## At5g39590 TLD-domain containing nucleolar protein in Arabidopsis thaliana

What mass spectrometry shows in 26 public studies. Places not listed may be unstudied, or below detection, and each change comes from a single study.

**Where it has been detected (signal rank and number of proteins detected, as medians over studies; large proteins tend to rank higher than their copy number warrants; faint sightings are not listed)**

- cell suspension culture  #1700 of 4800 (1 study)
- whole plant  #1800 of 4500 (4 studies, 1100 to 2800)
- leaf epidermis (Arabidopsis thaliana with Fusarium graminearum)  #1700 of 3600 (1 study)
- leaf epidermis  #1700 of 3700 (1 study)
- shoot  #2200 of 6000 (3 studies, 730 to 3000)
- seedling  #2000 of 4900 (8 studies, middle half 1700 to 2300)
- root  #2500 of 7100 (4 studies, 590 to 4600)
- cultured cells  #2200 of 3500 (1 study)
- rosette  #2600 of 4600 (2 studies, 2600 to 2700)

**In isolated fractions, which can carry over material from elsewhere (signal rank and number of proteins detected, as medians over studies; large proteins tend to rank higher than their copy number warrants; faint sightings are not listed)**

- root, plasma membrane  #220 of 4800 (1 study)
- cultured cells, clathrin-coated vesicles  #860 of 3400 (1 study)
- leaf, membranes  #780 of 2600 (1 study)

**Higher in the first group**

- roots of 11-day-old Arabidopsis thaliana seedlings; 10 mM KNO3 vs 1 mM KNO3, in Col-0 wild type: 2.8× (n=4)

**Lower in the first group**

- Arabidopsis thaliana Col-0 plants; nitrogen starvation vs control with nitrogen: 5× (n=4)
- Arabidopsis thaliana plants; nitrogen starvation vs control with nitrogen, in atg5 knockout: 3× (n=4)
- Arabidopsis thaliana plants; nitrogen starvation vs control with nitrogen, in atg7 knockout: 5.2× (n=4)

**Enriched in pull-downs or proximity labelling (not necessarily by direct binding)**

- streptavidin pull-downs of biotinylated proteins from 4-day-old Arabidopsis thaliana seedlings; PNET1-TurboID pull-down vs wild type: quantified only in PNET1-TurboID (n=2)
- streptavidin pull-downs from biotin-treated Col-0 seedlings expressing TurboID-YFP-LTI6b vs streptavidin pull-downs from biotin-treated Col-0 seedlings without TurboID construct; TurboID-YFP-LTI6b pull-down vs untagged Col-0 background: quantified only in LTI6b in Col-0 (n=3)